Mouse RAW 264.7 macrophage proteins captured by poly(A:U) double-stranded RNA versus poly(U) single-stranded RNA

Lysates of the mouse macrophage line RAW 264.7 were incubated with poly(U) agarose beads that had either been annealed with poly(A) to form the synthetic double-stranded RNA poly(A:U), or left single-stranded. Double-stranded RNA is a hallmark of viral replication and is detected by innate immune sensors such as RIG-I, MDA5 and the kinase PKR.

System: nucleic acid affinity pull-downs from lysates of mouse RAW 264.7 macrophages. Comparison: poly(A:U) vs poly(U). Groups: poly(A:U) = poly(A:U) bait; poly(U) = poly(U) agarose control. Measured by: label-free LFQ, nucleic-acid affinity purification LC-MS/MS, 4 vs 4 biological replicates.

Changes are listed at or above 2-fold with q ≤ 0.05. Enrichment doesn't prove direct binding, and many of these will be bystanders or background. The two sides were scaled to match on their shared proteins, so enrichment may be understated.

Of 420 proteins compared, 126 were enriched.

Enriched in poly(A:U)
- Eif2ak2 (Interferon-induced, double-stranded RNA-activated protein kinase) [Q03963] | 12000x, 4/4 agree
- Zc3h11a (Zinc finger CCCH domain-containing protein 11A) [Q6NZF1] | 7100x, 4/4 agree
- Rigi (Antiviral innate immune response receptor RIG-I) [Q6Q899] | 6300x, 4/4 agree
- Adar (Double-stranded RNA-specific adenosine deaminase) [Q99MU3] | 1300x, 4/4 agree
- Oas3 (2'-5'-oligoadenylate synthase 3) [Q8VI93] | 1300x, 4/4 agree
- Polr3a (DNA-directed RNA polymerase) [B2RXC6] | 1300x, 4/4 agree
- Strap (Serine-threonine kinase receptor-associated protein) [Q9Z1Z2] | 680x, 4/4 agree
- Polr3b (DNA-directed RNA polymerase III subunit RPC2) [P59470] | 640x, 4/4 agree
- Strbp (Spermatid perinuclear RNA-binding protein) [Q91WM1] | 540x, 4/4 agree
- Polr3d (DNA-directed RNA polymerase III subunit RPC4) [Q91WD1] | 500x, 4/4 agree
- Prkra (Interferon-inducible double-stranded RNA-dependent protein kinase activator A) [Q9WTX2] | 370x, 4/4 agree
- Khdrbs1 (KH domain-containing, RNA-binding, signal transduction-associated protein 1) [Q60749] | 310x, 4/4 agree
- Dhx9 (ATP-dependent RNA helicase A) [O70133] | 110x, 4/4 agree
- Pabpn1 (Polyadenylate-binding protein 2) [Q8CCS6] | 110x, 4/4 agree
- Zfr (Zinc finger RNA-binding protein) [O88532] | 89x, 4/4 agree
- Ilf3 (Interleukin enhancer-binding factor 3) [Q9Z1X4] | 89x, 4/4 agree
- Polr1d (DNA-directed RNA polymerases I and III subunit RPAC2) [P97304] | 86x, 4/4 agree
- Gripap1 (GRIP1-associated protein 1) [Q8VD04] | 78x, 2/2 agree
- Polr1c (DNA-directed RNA polymerases I and III subunit RPAC1) [P52432] | 66x, 4/4 agree
- Csde1 (Cold shock domain-containing protein E1) [Q91W50] | 63x, 4/4 agree
- Top1 (DNA topoisomerase 1) [Q04750] | 61x, 4/4 agree
- Polr2a (DNA-directed RNA polymerase II subunit RPB1) [P08775] | 58x, 4/4 agree
- Znf385a (Zinc finger protein 385A) [Q8VD12] | 45x, 4/4 agree
- Dhx58 (ATP-dependent RNA helicase DHX58) [Q99J87] | 39x, 4/4 agree
- Ilf2 (Interleukin enhancer-binding factor 2) [Q9CXY6] | 39x, 4/4 agree
- Polr2b (DNA-directed RNA polymerase II subunit RPB2) [Q8CFI7] | 34x, 4/4 agree
- Polr2e (DNA-directed RNA polymerases I, II, and III subunit RPABC1) [Q80UW8] | 23x, 4/4 agree
- Znf346 (Zinc finger protein 346) [Q9R0B7] | 19x, 4/4 agree
- Zgpat (Zinc finger CCCH-type with G patch domain-containing protein) [Q8VDM1] | 13x, 4/4 agree
- Tfip11 (Tuftelin-interacting protein 11) [Q9ERA6] | 12x, 4/4 agree
- Tbc1d10b (TBC1 domain family member 10B) [Q8BHL3] | 12x, 3/3 agree
- Pabpc1 (Polyadenylate-binding protein 1) [P29341] | 12x, 4/4 agree
- Fastkd2 (FAST kinase domain-containing protein 2, mitochondrial) [Q922E6] | 11x, 4/4 agree
- Rbmxl1 (RNA binding motif protein, X-linked-like-1) [Q91VM5] | 11x, 4/4 agree
- Npm1 (Nucleophosmin) [Q61937] | 10x, 4/4 agree
- Eif2s2 (Eukaryotic translation initiation factor 2 subunit 2) [Q99L45] | 9.3x, 4/4 agree
- Syncrip (Heterogeneous nuclear ribonucleoprotein Q) [Q7TMK9] | 8.4x, 4/4 agree
- Eif2s1 (Eukaryotic translation initiation factor 2 subunit 1) [Q6ZWX6] | 8x, 4/4 agree
- Pabpc4 (Polyadenylate-binding protein) [Q6PHQ9] | 7x, 4/4 agree
- Ldha (L-lactate dehydrogenase A chain) [P06151] | 6.5x, 4/4 agree
- Mybbp1a (Myb-binding protein 1A) [Q7TPV4] | 6.1x, 4/4 agree
- Hnrnpr (Heterogeneous nuclear ribonucleoprotein Q) [Q8VHM5] | 5.7x, 4/4 agree
- Calm1 (Calmodulin) [P62204] | 5.1x, 4/4 agree
- Tpm3-rs7 (Tropomyosin 3, related sequence 7) [D3Z2H9] | 5x, 4/4 agree
- Nop56 (Nucleolar protein 56) [Q9D6Z1] | 5x, 4/4 agree
- H1-2 (Histone H1.2) [P15864] | 4.8x, 4/4 agree
- Lrrc59 (Leucine-rich repeat-containing protein 59) [Q922Q8] | 4.7x, 4/4 agree
- Ywhae (14-3-3 protein epsilon) [P62259] | 4.5x, 4/4 agree
- H4c1 (Histone H4) [P62806] | 4.2x, 4/4 agree
- Myl6 (Myosin light polypeptide 6) [Q60605] | 3.9x, 4/4 agree
- Pkm (Pyruvate kinase PKM) [P52480] | 3.9x, 4/4 agree
- Xrn2 (5'-3' exoribonuclease 2) [Q9DBR1] | 3.9x, 4/4 agree
- Rps27a/Ubc/Ubb (Ubiquitin-ribosomal protein eS31 fusion protein) [P62983] | 3.8x, 4/4 agree
- Mtdh (Protein LYRIC) [Q80WJ7] | 3.8x, 4/4 agree
- Rnh1 (Ribonuclease inhibitor) [Q91VI7] | 3.7x, 4/4 agree
- Blmh (Bleomycin hydrolase) [Q8R016] | 3.7x, 4/4 agree
- H1-4 (Histone H1.4) [P43274] | 3.6x, 4/4 agree
- Abcf1 (ATP-binding cassette sub-family F member 1) [Q6P542] | 3.6x, 4/4 agree
- Hsp90ab1 (Heat shock protein HSP 90-beta) [P11499] | 3.6x, 4/4 agree
- Taf15 (TAF15 RNA polymerase II, TATA box binding protein (TBP)-associated factor) [Q8BQ46] | 3.5x, 4/4 agree
- Hadhb (Trifunctional enzyme subunit beta, mitochondrial) [Q99JY0] | 3.5x, 4/4 agree
- H2az2/H2az1 (Histone H2A.V) [Q3THW5] | 3.4x, 4/4 agree
- Cdkn2aip (CDKN2A-interacting protein) [Q8BI72] | 3.4x, 4/4 agree
- Dsp (Desmoplakin) [E9Q557] | 3.4x, 4/4 agree
- Vim (Vimentin) [P20152] | 3.4x, 4/4 agree
- Iqgap1 (Ras GTPase-activating-like protein IQGAP1) [Q9JKF1] | 3.3x, 4/4 agree
- Slc25a5 (ADP/ATP translocase 2) [P51881] | 3.3x, 4/4 agree
- Ywhag (14-3-3 protein gamma) [P61982] | 3.3x, 4/4 agree
- Itsn2 (Intersectin-2) [Q9Z0R6] | 3.3x, 4/4 agree
- Snw1 (SNW domain-containing protein 1) [Q9CSN1] | 3.3x, 4/4 agree
- Sub1 (Activated RNA polymerase II transcriptional coactivator p15) [P11031] | 3.2x, 4/4 agree
- Nufip2 (FMR1-interacting protein NUFIP2) [Q5F2E7] | 3.2x, 4/4 agree
- Actc1/Acta1/Acta2/… (Actin, alpha cardiac muscle 1) [P68033] | 3.2x, 4/4 agree
- Rpsa (Small ribosomal subunit protein uS2) [P14206] | 3.1x, 3/3 agree
- Ewsr1 (RNA-binding protein EWS) [Q61545] | 3.1x, 4/4 agree
- Tcof1 (Treacle protein) [O08784] | 3.1x, 4/4 agree
- Dhx36 (ATP-dependent DNA/RNA helicase DHX36) [Q8VHK9] | 3x, 4/4 agree
- Son (Protein SON) [Q9QX47] | 3x, 4/4 agree
- Cdc5l (Cell division cycle 5-like protein) [Q6A068] | 3x, 4/4 agree
- Fus (RNA-binding protein FUS) [P56959] | 3x, 4/4 agree
- Actb (Actin, cytoplasmic 1) [P60710] | 3x, 4/4 agree
- Fabp5 (Fatty acid-binding protein 5) [Q05816] | 2.9x, 4/4 agree
- Uggt1 (UDP-glucose:glycoprotein glucosyltransferase 1) [Q6P5E4] | 2.9x, 4/4 agree
- Cdc40 (Pre-mRNA-processing factor 17) [Q9DC48] | 2.9x, 4/4 agree
- Jup (Junction plakoglobin) [Q02257] | 2.9x, 4/4 agree
- Dhx15 (ATP-dependent RNA helicase DHX15) [O35286] | 2.9x, 4/4 agree
- Lmna (Prelamin-A/C) [P48678] | 2.6x, 4/4 agree
- Arg1 (Arginase-1) [Q61176] | 2.5x, 4/4 agree
- Eno1 (Alpha-enolase) [P17182] | 2.5x, 3/3 agree
- Slc25a4 (ADP/ATP translocase 1) [P48962] | 2.5x, 3/3 agree
- Znfx1 (NFX1-type zinc finger-containing protein 1) [Q8R151] | 2.4x, 4/4 agree
- Snrnp27 (U4/U6.U5 small nuclear ribonucleoprotein 27 kDa protein) [Q8K194] | 2.4x, 4/4 agree
- Snrpa1 (U2 small nuclear ribonucleoprotein A') [P57784] | 2.4x, 4/4 agree
- Myh9 (Myosin-9) [Q8VDD5] | 2.4x, 4/4 agree
- Rbm17 (Splicing factor 45) [Q8JZX4] | 2.4x, 4/4 agree
- Lgals9 (Galectin-9) [O08573] | 2.4x, 4/4 agree
- Cfl1 (Cofilin-1) [P18760] | 2.3x, 4/4 agree
- Eef1a1 (Elongation factor 1-alpha 1) [P10126] | 2.3x, 4/4 agree
- U2surp (U2 snRNP-associated SURP motif-containing protein) [Q6NV83] | 2.2x, 4/4 agree
- Sgpl1 (Sphingosine-1-phosphate lyase 1) [Q8R0X7] | 2.2x, 4/4 agree
- Psma6 (Proteasome subunit alpha type-6) [Q9QUM9] | 2.2x, 4/4 agree
- Cmtr1 (Cap-specific mRNA (nucleoside-2'-O-)-methyltransferase 1) [Q9DBC3] | 2.2x, 4/4 agree
- Anxa2 (Annexin A2) [P07356] | 2.2x, 4/4 agree
- Patl1 (Protein PAT1 homolog 1) [Q3TC46] | 2.1x, 4/4 agree
- H1-3 (Histone H1.3) [P43277] | 2.1x, 4/4 agree

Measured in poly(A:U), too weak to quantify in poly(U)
- Plcb4 (Phosphoinositide phospholipase C) [Q91UZ1] | 4/4 replicates
- Zmat3 (Zinc finger matrin-type protein 3) [O54836] | 4/4 replicates
- Eri3 (ERI1 exoribonuclease 3) [Q8C460] | 4/4 replicates
- Polr3e (DNA-directed RNA polymerase III subunit RPC5) [Q9CZT4] | 4/4 replicates
- Thumpd2 (U6 snRNA (guanine-N(2))-methyltransferase THUMPD2) [Q9CZB3] | 4/4 replicates
- Dicer1 (Endoribonuclease Dicer) [Q8R418] | 4/4 replicates
- Tarbp2 (RISC-loading complex subunit TARBP2) [P97473] | 4/4 replicates
- Polr3k (DNA-directed RNA polymerase III subunit RPC10) [Q9CQZ7] | 4/4 replicates
- Mkrn2 (E3 ubiquitin-protein ligase makorin-2) [Q9ERV1] | 4/4 replicates
- Taok1 (Serine/threonine-protein kinase TAO1) [Q5F2E8] | 4/4 replicates
- Paip1 (Polyadenylate-binding protein-interacting protein 1) [Q8VE62] | 4/4 replicates
- Polr3h (DNA-directed RNA polymerase III subunit RPC8) [Q9D2C6] | 4/4 replicates
- Eif2b4 (Translation initiation factor eIF2B subunit delta) [Q61749] | 4/4 replicates
- Slk (STE20-like serine/threonine-protein kinase) [O54988] | 4/4 replicates
- Eri1 (3'-5' exoribonuclease 1) [Q7TMF2] | 4/4 replicates
- Rbbp7 (Histone-binding protein RBBP7) [Q60973] | 4/4 replicates
- Gmip (GEM-interacting protein) [Q6PGG2] | 4/4 replicates
- Taok2 (Serine/threonine-protein kinase TAO2) [Q6ZQ29] | 4/4 replicates
- Eif2b3 (Translation initiation factor eIF2B subunit gamma) [B1AUN2] | 4/4 replicates
- Inip (SOSS complex subunit C) [Q3TXT3] | 4/4 replicates
- Mospd2 (Motile sperm domain-containing protein 2) [Q9CWP6] | 4/4 replicates

Well-known double-stranded RNA binders are prominent: PKR (Eif2ak2) and its activator PACT (Prkra), RIG-I, LGP2 (Dhx58), ADAR, OAS3, the ILF2/ILF3 pair, and Dicer with TARBP2. Many RNA polymerase III subunits are also enriched, a complex better known for sensing AT-rich DNA. The single-stranded poly(U) control retains ribosomal proteins more strongly, so ribosomes appear depleted in the comparison.